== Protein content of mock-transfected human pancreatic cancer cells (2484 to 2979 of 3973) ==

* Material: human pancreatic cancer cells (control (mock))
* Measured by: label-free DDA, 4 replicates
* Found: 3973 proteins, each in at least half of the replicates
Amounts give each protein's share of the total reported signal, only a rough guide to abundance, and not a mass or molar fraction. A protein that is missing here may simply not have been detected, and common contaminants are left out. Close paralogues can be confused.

gene,protein,abundance (ppm),detected_in
NFIC,Nuclear factor 1 C-type,24,4/4
CIRBP,Cold-inducible RNA-binding protein,24,4/4
GOLGA5,Golgin subfamily A member 5,24,4/4
FSAF1,40S small subunit processome assembly factor 1,24,4/4
PPIL1,Peptidyl-prolyl cis-trans isomerase-like 1,24,4/4
RNF20,E3 ubiquitin-protein ligase BRE1A,24,4/4
MBD3,Methyl-CpG-binding domain protein 3,24,4/4
ATP6V0D1,V-type proton ATPase subunit d 1,24,4/4
PURA,Transcriptional activator protein Pur-alpha,24,4/4
PAFAH1B1,Platelet-activating factor acetylhydrolase IB subunit beta,24,4/4
HMGB3,High mobility group protein B3,24,4/4
CBX2,Chromobox protein homolog 2,24,4/4
MRPL52,Large ribosomal subunit protein mL52,24,4/4
ZNF622,Cytoplasmic 60S subunit biogenesis factor ZNF622,24,4/4
FOXRED1,FAD-dependent oxidoreductase domain-containing protein 1,24,4/4
NOP10,H/ACA ribonucleoprotein complex subunit 3,24,4/4
KPNA3,Importin subunit alpha-4,24,4/4
IDUA,Alpha-L-iduronidase,24,4/4
ETHE1,"Persulfide dioxygenase ETHE1, mitochondrial",24,4/4
ZMYM2,Zinc finger MYM-type protein 2,24,4/4
LSM14A,Protein LSM14 homolog A,24,4/4
NAXE,NAD(P)H-hydrate epimerase,23,4/4
ARPP19,cAMP-regulated phosphoprotein 19,23,4/4
SCAF1,"Splicing factor, arginine/serine-rich 19",23,4/4
FUCA1,Tissue alpha-L-fucosidase,23,4/4
DCTN2,Dynactin subunit 2,23,4/4
DERL1,Derlin-1,23,4/4
ADGRL2,Adhesion G protein-coupled receptor L2,23,4/4
RAB9A,Ras-related protein Rab-9A,23,4/4
MCTS1,Malignant T-cell-amplified sequence 1,23,4/4
AIMP1,Aminoacyl tRNA synthase complex-interacting multifunctional protein 1,23,4/4
XPO7,Exportin-7,23,4/4
PCYOX1L,Prenylcysteine oxidase 1-like,23,4/4
MED23,Mediator of RNA polymerase II transcription subunit 23,23,4/4
YY1,Transcriptional repressor protein YY1,23,4/4
ARL3,ADP-ribosylation factor-like protein 3,23,4/4
XPNPEP1,Xaa-Pro aminopeptidase 1,23,4/4
HSD17B7,3-keto-steroid reductase/17-beta-hydroxysteroid dehydrogenase 7,23,4/4
SNCG,Gamma-synuclein,23,4/4
RRP7A,Ribosomal RNA-processing protein 7 homolog A,23,4/4
TFIP11,Tuftelin-interacting protein 11,23,4/4
ATAD2B,ATPase family AAA domain-containing protein 2B,23,4/4
MRPL55,Large ribosomal subunit protein mL55,23,4/4
B3GLCT,"Beta-1,3-glucosyltransferase",23,4/4
P3H4,Endoplasmic reticulum protein SC65,23,4/4
MRM1,"rRNA methyltransferase 1, mitochondrial",23,4/4
CROCC,Rootletin,23,4/4
EIF4G2,Eukaryotic translation initiation factor 4 gamma 2,23,4/4
FZD7,Frizzled-7,23,4/4
PLEKHA5,Pleckstrin homology domain-containing family A member 5,23,4/4
DAG1,Dystroglycan 1,23,4/4
POLR2H,"DNA-directed RNA polymerases I, II, and III subunit RPABC3",23,4/4
STRBP,Spermatid perinuclear RNA-binding protein,23,4/4
CUL5,Cullin-5,23,4/4
CDC42,Cell division control protein 42 homolog,23,4/4
SLC44A1,Choline transporter-like protein 1,23,4/4
ENY2,Transcription and mRNA export factor ENY2,22,4/4
TIPRL,TIP41-like protein,22,4/4
FRG1,Protein FRG1,22,4/4
ARPC5L,Actin-related protein 2/3 complex subunit 5-like protein,22,4/4
KLC1,Kinesin light chain 1,22,4/4
PNP,Purine nucleoside phosphorylase,22,4/4
NKAP,NF-kappa-B-activating protein,22,4/4
NAA10,N-alpha-acetyltransferase 10,22,4/4
TRMU,Mitochondrial tRNA-specific 2-thiouridylase 1,22,4/4
METTL17,"Ribosome assembly protein METTL17, mitochondrial",22,4/4
VIRMA,Protein virilizer homolog,22,4/4
NOP53,Ribosome biogenesis protein NOP53,22,4/4
LARP7,La-related protein 7,22,4/4
TASOR2,Protein TASOR 2,22,4/4
EIF3F,Eukaryotic translation initiation factor 3 subunit F,22,4/4
BPHL,Serine hydrolase BPHL,22,4/4
NARS2,Asparaginyl-tRNA synthetase,22,4/4
SLC33A1,Acetyl-coenzyme A transporter 1,22,4/4
KIAA2013,Uncharacterized protein KIAA2013,22,4/4
COX6A1,"Cytochrome c oxidase subunit 6A1, mitochondrial",22,3/4
TIMMDC1,"Complex I assembly factor TIMMDC1, mitochondrial",22,4/4
SIX1,Homeobox protein SIX1,22,4/4
PIGK,GPI-anchor transamidase,22,4/4
RPP30,Ribonuclease P protein subunit p30,22,4/4
PWP1,Periodic tryptophan protein 1 homolog,22,4/4
RER1,Protein RER1,22,4/4
GNPDA1,Glucosamine-6-phosphate deaminase 1,22,4/4
EDC3,Enhancer of mRNA-decapping protein 3,22,4/4
GLT8D2,Glycosyltransferase 8 domain-containing protein 2,22,4/4
CHCHD6,MICOS complex subunit MIC25,22,4/4
NFAT5,Nuclear factor of activated T-cells 5,22,4/4
TOMM34,Mitochondrial import receptor subunit TOM34,22,4/4
GNAI3,Guanine nucleotide-binding protein G(i) subunit alpha-3,22,4/4
LACTB2,Endoribonuclease LACTB2,22,4/4
TM9SF3,Transmembrane 9 superfamily member 3,21,4/4
NFKB2,Nuclear factor NF-kappa-B p100 subunit,21,4/4
SH3GL1,Endophilin-A2,21,4/4
C2orf72,Uncharacterized protein C2orf72,21,4/4
PAK2,Serine/threonine-protein kinase PAK 2,21,4/4
ISYNA1,Inositol-3-phosphate synthase 1,21,4/4
LRWD1,Leucine-rich repeat and WD repeat-containing protein 1,21,4/4
GPAA1,GPI-anchor transamidase component GPAA1,21,3/4
GSTT2B,Glutathione S-transferase theta-2B,21,4/4
GNAI2,Guanine nucleotide-binding protein G(i) subunit alpha-2,21,4/4
DUT,"Deoxyuridine 5'-triphosphate nucleotidohydrolase, mitochondrial",21,4/4
PHC3,Polyhomeotic-like protein 3,21,4/4
TAF15,TATA-binding protein-associated factor 2N,21,4/4
RGS10,Regulator of G-protein signaling 10,21,4/4
NBN,Nibrin,21,4/4
NCKAP1,Nck-associated protein 1,21,4/4
SAR1A,Small COPII coat GTPase SAR1A,21,4/4
TOR2A,Torsin-2A,21,4/4
CUL3,Cullin-3,21,4/4
ERCC3,General transcription and DNA repair factor IIH helicase/translocase subunit XPB,21,4/4
MINPP1,Multiple inositol polyphosphate phosphatase 1,21,4/4
SLC25A19,Mitochondrial thiamine pyrophosphate carrier,21,4/4
RSBN1L,Lysine-specific demethylase RSBN1L,21,4/4
GORASP2,Golgi reassembly-stacking protein 2,21,4/4
CLUH,Clustered mitochondria protein homolog,21,4/4
GPR107,Protein GPR107,21,4/4
ATP6V1H,V-type proton ATPase subunit H,21,4/4
RPA2,Replication protein A 32 kDa subunit,21,4/4
TRMT5,tRNA (guanine(37)-N(1))-methyltransferase,21,4/4
EMB,Embigin,21,4/4
MORC2,ATPase MORC2,21,4/4
MRPL35,Large ribosomal subunit protein bL35m,21,4/4
HS1BP3,HCLS1-binding protein 3,21,4/4
DHX8,ATP-dependent RNA helicase DHX8,21,4/4
STARD9,StAR-related lipid transfer protein 9,21,4/4
TOR3A,Torsin-3A,21,4/4
SFSWAP,"Splicing factor, suppressor of white-apricot homolog",21,4/4
SESN2,Sestrin-2,21,2/4
POM121C,Nuclear envelope pore membrane protein POM 121C,21,4/4
SMNDC1,Survival of motor neuron-related-splicing factor 30,21,4/4
NSFL1C,NSFL1 cofactor p47,20,4/4
RALA,Ras-related protein Ral-A,20,4/4
ERGIC3,Endoplasmic reticulum-Golgi intermediate compartment protein 3,20,4/4
SLC4A1AP,Kanadaptin,20,4/4
RING1,E3 ubiquitin-protein ligase RING1,20,4/4
CHMP6,Charged multivesicular body protein 6,20,4/4
TRIP13,Pachytene checkpoint protein 2 homolog,20,4/4
MARS2,"Methionine--tRNA ligase, mitochondrial",20,4/4
ASAH1,Acid ceramidase,20,4/4
ATP6V1D,V-type proton ATPase subunit D,20,4/4
MYO6,Unconventional myosin-VI,20,4/4
INTS6,Integrator complex subunit 6,20,4/4
DDX39A,ATP-dependent RNA helicase DDX39A,20,4/4
DSP,Desmoplakin,20,4/4
EHD1,EH domain-containing protein 1,20,4/4
TIMM23,Mitochondrial import inner membrane translocase subunit Tim23,20,4/4
XPR1,Solute carrier family 53 member 1,20,4/4
ADAM17,Disintegrin and metalloproteinase domain-containing protein 17,20,4/4
CTCF,Transcriptional repressor CTCF,20,4/4
RPL26L1,Ribosomal protein uL24-like,20,4/4
GTF2B,Transcription initiation factor IIB,20,4/4
LYRM4,LYR motif-containing protein 4,20,4/4
CYRIB,CYFIP-related Rac1 interactor B,20,4/4
RAB22A,Ras-related protein Rab-22A,20,4/4
RMND1,Required for meiotic nuclear division protein 1 homolog,20,4/4
UBE2K,Ubiquitin-conjugating enzyme E2 K,20,4/4
POLR3A,DNA-directed RNA polymerase III subunit RPC1,20,4/4
CSNK2A2,Casein kinase II subunit alpha',20,4/4
ACSS2,"Acetyl-coenzyme A synthetase, cytoplasmic",19,4/4
GOLM2,Protein GOLM2,19,4/4
SELENOF,Selenoprotein F,19,4/4
ADSL,Adenylosuccinate lyase,19,4/4
SPRY4,Protein sprouty homolog 4,19,4/4
FDFT1,Squalene synthase,19,4/4
PLS3,Plastin-3,19,4/4
PDCD5,Programmed cell death protein 5,19,4/4
DIS3,Exosome complex exonuclease RRP44,19,4/4
LRRFIP2,Leucine-rich repeat flightless-interacting protein 2,19,4/4
SPAG7,Sperm-associated antigen 7,19,4/4
DNAJC17,DnaJ homolog subfamily C member 17,19,4/4
RSAD1,"Radical S-adenosyl methionine domain-containing protein 1, mitochondrial",19,4/4
MAP7D1,MAP7 domain-containing protein 1,19,4/4
CSNK2B,Casein kinase II subunit beta,19,4/4
CFAP20,Cilia- and flagella-associated protein 20,19,4/4
HTATSF1,17S U2 SnRNP complex component HTATSF1,19,4/4
EIF2A,Eukaryotic translation initiation factor 2A,19,4/4
UBE2O,(E3-independent) E2 ubiquitin-conjugating enzyme,19,4/4
BRD7,Bromodomain-containing protein 7,19,4/4
CBR4,3-oxoacyl-[acyl-carrier-protein] reductase,19,4/4
ELAC2,Zinc phosphodiesterase ELAC protein 2,19,4/4
TMEM223,Transmembrane protein 223,19,4/4
SF3B4,Splicing factor 3B subunit 4,19,4/4
ARL10,ADP-ribosylation factor-like protein 10,19,4/4
TUBG1,Tubulin gamma-1 chain,19,4/4
ARHGAP1,Rho GTPase-activating protein 1,19,4/4
SQLE,Squalene monooxygenase,19,4/4
BOD1L1,Biorientation of chromosomes in cell division protein 1-like 1,19,4/4
SNX2,Sorting nexin-2,19,4/4
TBL1XR1,F-box-like/WD repeat-containing protein TBL1XR1,19,4/4
PTPN23,Tyrosine-protein phosphatase non-receptor type 23,19,4/4
SAP30BP,SAP30-binding protein,19,4/4
MBD1,Methyl-CpG-binding domain protein 1,19,4/4
MPZL1,Myelin protein zero-like protein 1,19,4/4
SYNJ2BP,Synaptojanin-2-binding protein,19,4/4
APRT,Adenine phosphoribosyltransferase,19,4/4
EXOC7,Exocyst complex component 7,19,4/4
NOP9,Nucleolar protein 9,19,4/4
PCMT1,Protein-L-isoaspartate(D-aspartate) O-methyltransferase,19,4/4
SLX9,Ribosome biogenesis protein SLX9 homolog,19,4/4
PACSIN2,Protein kinase C and casein kinase substrate in neurons protein 2,19,4/4
GIGYF2,GRB10-interacting GYF protein 2,19,4/4
MAPK1,Mitogen-activated protein kinase 1,19,4/4
OXSR1,Serine/threonine-protein kinase OSR1,19,4/4
AP3S1,AP-3 complex subunit sigma-1,19,4/4
METTL1,tRNA (guanine-N(7)-)-methyltransferase,19,4/4
HNRNPLL,Heterogeneous nuclear ribonucleoprotein L-like,19,4/4
SHMT1,"Serine hydroxymethyltransferase, cytosolic",18,4/4
PIP5K1A,Phosphatidylinositol 4-phosphate 5-kinase type-1 alpha,18,4/4
MTIF3,"Translation initiation factor IF-3, mitochondrial",18,4/4
SKIC8,Superkiller complex protein 8,18,4/4
ME1,NADP-dependent malic enzyme,18,4/4
VRK2,Serine/threonine-protein kinase VRK2,18,4/4
PPP1R9B,Neurabin-2,18,4/4
CENPB,Major centromere autoantigen B,18,4/4
SNX27,Sorting nexin-27,18,4/4
HNRNPH2,Heterogeneous nuclear ribonucleoprotein H2,18,4/4
PINX1,PIN2/TERF1-interacting telomerase inhibitor 1,18,4/4
LYPLA1,Acyl-protein thioesterase 1,18,4/4
YBX3,Y-box-binding protein 3,18,4/4
NEU1,Sialidase-1,18,4/4
FAM83H,Protein FAM83H,18,4/4
ISOC2,Isochorismatase domain-containing protein 2,18,4/4
ARID4B,AT-rich interactive domain-containing protein 4B,18,4/4
PFDN2,Prefoldin subunit 2,18,4/4
GEMIN4,Gem-associated protein 4,18,4/4
SUMF1,Formylglycine-generating enzyme,18,4/4
SELENOH,Selenoprotein H,18,4/4
TMEM30A,Cell cycle control protein 50A,18,4/4
SRPK1,SRSF protein kinase 1,18,4/4
MED4,Mediator of RNA polymerase II transcription subunit 4,18,4/4
POMT2,Protein O-mannosyl-transferase 2,18,4/4
COPZ1,Coatomer subunit zeta-1,18,4/4
SHOC2,Leucine-rich repeat protein SHOC-2,18,4/4
MSRA,Mitochondrial peptide methionine sulfoxide reductase,18,4/4
ATL2,Atlastin-2,18,4/4
CAND2,Cullin-associated NEDD8-dissociated protein 2,18,4/4
SLC35A4,SLC35A4 upstream open reading frame protein,18,4/4
ANP32A,Acidic leucine-rich nuclear phosphoprotein 32 family member A,18,4/4
CSTF2T,Cleavage stimulation factor subunit 2 tau variant,18,4/4
PRKD3,Serine/threonine-protein kinase D3,18,4/4
CCDC137,Coiled-coil domain-containing protein 137,18,4/4
SPNS1,Protein spinster homolog 1,18,4/4
RPP25,Ribonuclease P protein subunit p25,18,4/4
GTPBP3,"5-taurinomethyluridine-[tRNA] synthase subunit GTPB3, mitochondrial",18,4/4
DDB2,DNA damage-binding protein 2,18,4/4
NENF,Neudesin,18,4/4
DDX55,ATP-dependent RNA helicase DDX55,18,4/4
NIPSNAP3A,Protein NipSnap homolog 3A,18,4/4
LPCAT4,Lysophospholipid acyltransferase LPCAT4,17,4/4
SMARCD3,SWI/SNF-related matrix-associated actin-dependent regulator of chromatin subfamily D member 3,17,4/4
PDGFRB,Platelet-derived growth factor receptor beta,17,4/4
SNF8,Vacuolar-sorting protein SNF8,17,4/4
ICMT,Protein-S-isoprenylcysteine O-methyltransferase,17,4/4
CWC22,Pre-mRNA-splicing factor CWC22 homolog,17,4/4
RTN4IP1,"NAD(P)H oxidoreductase RTN4IP1, mitochondrial",17,4/4
COL5A2,Collagen alpha-2(V) chain,17,4/4
INTS12,Integrator complex subunit 12,17,4/4
LRIF1,Ligand-dependent nuclear receptor-interacting factor 1,17,4/4
PML,Protein PML,17,4/4
STXBP1,Syntaxin-binding protein 1,17,4/4
PTDSS2,Phosphatidylserine synthase 2,17,4/4
MAPK9,Mitogen-activated protein kinase 9,17,4/4
CMSS1,Protein CMSS1,17,4/4
TRMT2A,tRNA (uracil-5-)-methyltransferase homolog A,17,4/4
MSI2,RNA-binding protein Musashi homolog 2,17,4/4
CHMP5,Charged multivesicular body protein 5,17,4/4
THG1L,Probable tRNA(His) guanylyltransferase,17,2/4
APLP2,Amyloid beta precursor like protein 2,17,4/4
STAU2,Double-stranded RNA-binding protein Staufen homolog 2,17,4/4
ISG20L2,Interferon-stimulated 20 kDa exonuclease-like 2,17,4/4
RBM42,RNA-binding protein 42,17,4/4
CRELD2,Protein disulfide isomerase CRELD2,17,4/4
PRAF2,PRA1 family protein 2,17,4/4
ACTR1A,Alpha-centractin,17,4/4
ELOA,Elongin-A,17,4/4
RPUSD4,"Pseudouridylate synthase RPUSD4, mitochondrial",17,4/4
RP2,Protein XRP2,17,4/4
PHLDB1,Pleckstrin homology-like domain family B member 1,17,4/4
MTERF3,"Transcription termination factor 3, mitochondrial",17,4/4
PGM3,Phosphoacetylglucosamine mutase,17,4/4
LLPH,Protein LLP homolog,17,4/4
ARL6IP4,ADP-ribosylation factor-like protein 6-interacting protein 4,17,4/4
SHC1,SHC-transforming protein 1,17,4/4
EMC4,ER membrane protein complex subunit 4,17,4/4
TSNAX,Translin-associated protein X,17,4/4
RUSF1,RUS family member 1,17,4/4
CELF1,CUGBP Elav-like family member 1,17,4/4
BTF3L4,Transcription factor BTF3 homolog 4,17,4/4
ATP11C,Phospholipid-transporting ATPase IG,17,4/4
IPO9,Importin-9,16,4/4
SRCAP,Helicase SRCAP,16,4/4
LSM12,Protein LSM12,16,4/4
TRIOBP,TRIO and F-actin-binding protein,16,4/4
NAA25,"N-alpha-acetyltransferase 25, NatB auxiliary subunit",16,4/4
CNNM4,Metal transporter CNNM4,16,4/4
GCC2,GRIP and coiled-coil domain-containing protein 2,16,4/4
HSP90AA2P,Heat shock protein HSP 90-alpha A2,16,2/4
RRAS2,Ras-related protein R-Ras2,16,4/4
RAVER1,Ribonucleoprotein PTB-binding 1,16,4/4
ADAM10,Disintegrin and metalloproteinase domain-containing protein 10,16,4/4
PLBD1,Phospholipase B-like 1,16,4/4
BOLA3,BolA-like protein 3,16,4/4
RAD23B,UV excision repair protein RAD23 homolog B,16,4/4
NDUFAF1,"Complex I intermediate-associated protein 30, mitochondrial",16,4/4
NCBP3,Nuclear cap-binding protein subunit 3,16,4/4
ANKFY1,Rabankyrin-5,16,4/4
XRCC1,DNA repair protein XRCC1,16,4/4
VPS13C,Intermembrane lipid transfer protein VPS13C,16,4/4
MGAT2,"Alpha-1,6-mannosyl-glycoprotein 2-beta-N-acetylglucosaminyltransferase",16,4/4
NEMF,Ribosome quality control complex subunit NEMF,16,4/4
TMEM160,Transmembrane protein 160,16,4/4
TERF2,Telomeric repeat-binding factor 2,16,4/4
DCTPP1,dCTP pyrophosphatase 1,16,4/4
CLK4,Dual specificity protein kinase CLK4,16,4/4
TRAPPC3,Trafficking protein particle complex subunit 3,16,4/4
STAMBP,STAM-binding protein,16,4/4
SLC30A7,Zinc transporter 7,16,4/4
CABIN1,Calcineurin-binding protein cabin-1,16,4/4
SLC27A4,Long-chain fatty acid transport protein 4,16,4/4
GPR89B,Golgi pH regulator B,16,4/4
PPP2R5D,Serine/threonine-protein phosphatase 2A 56 kDa regulatory subunit delta isoform,16,4/4
PYM1,Partner of Y14 and mago,16,4/4
SMARCC2,SWI/SNF complex subunit SMARCC2,16,4/4
PKN2,Serine/threonine-protein kinase N2,16,4/4
PSMD5,26S proteasome non-ATPase regulatory subunit 5,16,4/4
PRPF38A,Pre-mRNA-splicing factor 38A,16,4/4
MCU,"Calcium uniporter protein, mitochondrial",16,4/4
TAP1,Antigen peptide transporter 1,16,4/4
TBCB,Tubulin-folding cofactor B,16,4/4
STX10,Syntaxin-10,16,4/4
GNA11,Guanine nucleotide-binding protein subunit alpha-11,16,4/4
IFIT1,Antiviral innate immune response effector IFIT1,16,4/4
PRPSAP2,Phosphoribosyl pyrophosphate synthase-associated protein 2,16,4/4
UNC45A,Protein unc-45 homolog A,16,4/4
ENSA,Alpha-endosulfine,16,4/4
RAD23A,UV excision repair protein RAD23 homolog A,16,4/4
RUSC1,AP-4 complex accessory subunit RUSC1,16,4/4
RRAGA,Ras-related GTP-binding protein A,16,4/4
SDF4,45 kDa calcium-binding protein,15,4/4
CHMP2A,Charged multivesicular body protein 2a,15,4/4
PTGR3,Prostaglandin reductase 3,15,4/4
SNX4,Sorting nexin-4,15,4/4
SFXN3,Sideroflexin-3,15,4/4
EIF3M,Eukaryotic translation initiation factor 3 subunit M,15,4/4
HMGN5,High mobility group nucleosome-binding domain-containing protein 5,15,4/4
IMPA1,Inositol monophosphatase 1,15,4/4
ARHGEF40,Rho guanine nucleotide exchange factor 40,15,4/4
TFE3,Transcription factor E3,15,4/4
CAB39,Calcium-binding protein 39,15,4/4
PARP2,Poly [ADP-ribose] polymerase 2,15,4/4
ELP1,Elongator complex protein 1,15,4/4
ATPAF1,ATP synthase mitochondrial F1 complex assembly factor 1,15,4/4
QSER1,Glutamine and serine-rich protein 1,15,4/4
RHOG,Rho-related GTP-binding protein RhoG,15,4/4
RPS27L,Ribosomal protein eS27-like,15,4/4
ANO6,Anoctamin-6,15,4/4
PDXP,Chronophin,15,4/4
GLRX5,"Glutaredoxin-related protein 5, mitochondrial",15,4/4
PHF6,PHD finger protein 6,15,4/4
WDR77,Methylosome protein WDR77,15,4/4
DRAP1,Dr1-associated corepressor,15,4/4
PEPD,Xaa-Pro dipeptidase,15,4/4
PRKD2,Serine/threonine-protein kinase D2,15,4/4
SLC25A36,Solute carrier family 25 member 36,15,4/4
SPOUT1,28S rRNA (uridine-N(3))-methyltransferase,15,4/4
YIPF3,Protein YIPF3,15,4/4
EPHA2,Ephrin type-A receptor 2,15,4/4
PFDN6,Prefoldin subunit 6,15,4/4
ITPA,Inosine triphosphate pyrophosphatase,15,4/4
MT-ND4,NADH-ubiquinone oxidoreductase chain 4,15,4/4
MPDZ,Multiple PDZ domain protein,15,4/4
CDKN2AIP,CDKN2A-interacting protein,15,4/4
FAM8A1,Protein FAM8A1,15,4/4
CNOT9,CCR4-NOT transcription complex subunit 9,14,4/4
GOLGA3,Golgin subfamily A member 3,14,4/4
CSTF2,Cleavage stimulation factor subunit 2,14,4/4
MEMO1,Protein MEMO1,14,4/4
COPS6,COP9 signalosome complex subunit 6,14,4/4
OAS2,2'-5'-oligoadenylate synthase 2,14,4/4
PNKP,Bifunctional polynucleotide phosphatase/kinase,14,4/4
PPP1R8,Nuclear inhibitor of protein phosphatase 1,14,4/4
POLG2,DNA polymerase subunit gamma-2,14,4/4
SLC38A10,Solute carrier family 38 member 10,14,4/4
C3orf33,Protein C3orf33,14,4/4
IRF2BP1,Interferon regulatory factor 2-binding protein 1,14,4/4
SUCO,SUN domain-containing ossification factor,14,4/4
NSUN4,5-cytosine rRNA methyltransferase NSUN4,14,4/4
JMJD1C,Probable JmjC domain-containing histone demethylation protein 2C,14,4/4
TAF9,Transcription initiation factor TFIID subunit 9,14,4/4
ALKBH5,RNA demethylase ALKBH5,14,4/4
GPR180,Integral membrane protein GPR180,14,4/4
BRPF1,Peregrin,14,4/4
RNGTT,mRNA-capping enzyme,14,4/4
DUSP12,Dual specificity protein phosphatase 12,14,4/4
NUDT8,Mitochondrial coenzyme A diphosphatase NUDT8,14,4/4
COQ10B,"Coenzyme Q-binding protein COQ10 homolog B, mitochondrial",14,4/4
COX5A,"Cytochrome c oxidase subunit 5A, mitochondrial",14,4/4
SDHAF4,"Succinate dehydrogenase assembly factor 4, mitochondrial",14,4/4
GPAT4,Glycerol-3-phosphate acyltransferase 4,14,4/4
ARMC10,Armadillo repeat-containing protein 10,14,4/4
SH3GLB2,Endophilin-B2,14,4/4
FAF1,FAS-associated factor 1,14,4/4
EZH2,Histone-lysine N-methyltransferase EZH2,14,4/4
RAB6D,Ras-related protein Rab-6D,14,4/4
CSNK1G2,Casein kinase I isoform gamma-2,14,4/4
CDK5RAP3,CDK5 regulatory subunit-associated protein 3,14,4/4
GPHN,Gephyrin,14,4/4
LIPT2,"Octanoyl-[acyl-carrier-protein]:protein N-octanoyltransferase LIPT2, mitochondrial",14,4/4
EXOSC8,Exosome complex component RRP43,14,4/4
COQ9,"Ubiquinone biosynthesis protein COQ9, mitochondrial",14,4/4
MYCBP2,E3 ubiquitin-protein ligase MYCBP2,14,4/4
RAB6B,Ras-related protein Rab-6B,14,4/4
EPN1,Epsin-1,14,4/4
RAB27A,Ras-related protein Rab-27A,14,4/4
UBE3A,Ubiquitin-protein ligase E3A,14,4/4
TSN,Translin,14,4/4
SDCBP,Syntenin-1,14,4/4
ZDHHC5,Palmitoyltransferase ZDHHC5,14,4/4
ROR2,Tyrosine-protein kinase transmembrane receptor ROR2,14,4/4
PEX16,Peroxisomal membrane protein PEX16,14,4/4
TNFRSF10B,Tumor necrosis factor receptor superfamily member 10B,14,4/4
RABL6,Rab-like protein 6,14,4/4
XPOT,Exportin-T,14,4/4
ORC5,Origin recognition complex subunit 5,14,4/4
LAGE3,EKC/KEOPS complex subunit LAGE3,14,4/4
KIAA0319L,Dyslexia-associated protein KIAA0319-like protein,14,4/4
ATP6AP1,V-type proton ATPase subunit S1,14,4/4
NT5C2,Cytosolic purine 5'-nucleotidase,14,4/4
CIAPIN1,Anamorsin,14,4/4
GNE,Bifunctional UDP-N-acetylglucosamine 2-epimerase/N-acetylmannosamine kinase,14,4/4
ESPN,Espin,14,4/4
XPO5,Exportin-5,14,4/4
TMEM177,Transmembrane protein 177,14,4/4
PREPL,Prolyl endopeptidase-like,14,4/4
ABHD6,Monoacylglycerol lipase ABHD6,14,4/4
CHMP3,Charged multivesicular body protein 3,14,4/4
SYF2,Pre-mRNA-splicing factor SYF2,14,4/4
RRM1,Ribonucleoside-diphosphate reductase large subunit,13,4/4
POLR1D,DNA-directed RNA polymerases I and III subunit RPAC2,13,4/4
POLR2G,DNA-directed RNA polymerase II subunit RPB7,13,4/4
EPHB4,Ephrin type-B receptor 4,13,4/4
TMOD3,Tropomodulin-3,13,4/4
OSBPL5,Oxysterol-binding protein-related protein 5,13,4/4
PBDC1,Protein PBDC1,13,4/4
INTS9,Integrator complex subunit 9,13,4/4
GPKOW,G-patch domain and KOW motifs-containing protein,13,4/4
SFXN4,Sideroflexin-4,13,4/4
EIF2B4,Translation initiation factor eIF2B subunit delta,13,4/4
BCS1L,Mitochondrial chaperone BCS1,13,4/4
CLASP1,CLIP-associating protein 1,13,4/4
PTK2,Focal adhesion kinase 1,13,4/4
TWF2,Twinfilin-2,13,4/4
FAHD2A,"Oxaloacetate tautomerase FAHD2A, mitochondrial",13,4/4
ABHD11,sn-1-specific diacylglycerol lipase ABHD11,13,4/4
ARMT1,Damage-control phosphatase ARMT1,13,4/4
SLC30A9,"Proton-coupled zinc antiporter SLC30A9, mitochondrial",13,4/4
FAM50A,Protein FAM50A,13,3/4
CNOT10,CCR4-NOT transcription complex subunit 10,13,4/4
GPT2,Alanine aminotransferase 2,13,4/4
USP10,Ubiquitin carboxyl-terminal hydrolase 10,13,4/4
SAMD1,Sterile alpha motif domain-containing protein 1,13,4/4
METTL13,eEF1A lysine and N-terminal methyltransferase,13,4/4
RALB,Ras-related protein Ral-B,13,4/4
VAMP2,Vesicle-associated membrane protein 2,13,4/4
FBXO2,F-box only protein 2,13,4/4
INTS4,Integrator complex subunit 4,13,4/4
FASTKD5,"FAST kinase domain-containing protein 5, mitochondrial",13,4/4
SIDT2,SID1 transmembrane family member 2,13,4/4
CTNND1,Catenin delta-1,13,4/4
MBD2,Methyl-CpG-binding domain protein 2,13,4/4
ARF6,ADP-ribosylation factor 6,13,4/4
HSD3B7,3 beta-hydroxysteroid dehydrogenase type 7,13,4/4
SPRY2,Protein sprouty homolog 2,13,4/4
RAB12,Ras-related protein Rab-12,13,4/4
PEX11B,Peroxisomal membrane protein 11B,13,4/4
SCAP,Sterol regulatory element-binding protein cleavage-activating protein,13,4/4
BCAP29,B-cell receptor-associated protein 29,13,4/4
BAIAP2,BAR/IMD domain-containing adapter protein 2,13,4/4
MTF2,Metal-response element-binding transcription factor 2,13,4/4
AMPD2,AMP deaminase 2,13,4/4
TNKS1BP1,182 kDa tankyrase-1-binding protein,13,4/4
C6orf120,UPF0669 protein C6orf120,13,4/4
NDUFA11,NADH dehydrogenase [ubiquinone] 1 alpha subcomplex subunit 11,13,4/4
CCDC9,Coiled-coil domain-containing protein 9,13,4/4
ITGB5,Integrin beta-5,13,4/4
SKP1,S-phase kinase-associated protein 1,13,4/4
TAF5,Transcription initiation factor TFIID subunit 5,13,4/4
NAE1,NEDD8-activating enzyme E1 regulatory subunit,13,4/4
JMJD6,Bifunctional arginine demethylase and lysyl-hydroxylase JMJD6,13,4/4
SEPTIN6,Septin-6,13,4/4
BRI3BP,BRI3-binding protein,13,4/4
ALG11,"GDP-Man:Man(3)GlcNAc(2)-PP-Dol alpha-1,2-mannosyltransferase",13,4/4
NDUFA3,NADH dehydrogenase [ubiquinone] 1 alpha subcomplex subunit 3,13,4/4
CDS2,Phosphatidate cytidylyltransferase 2,13,4/4
NEDD4L,E3 ubiquitin-protein ligase NEDD4-like,13,4/4
TMT1B,Thiol S-methyltransferase TMT1B,13,3/4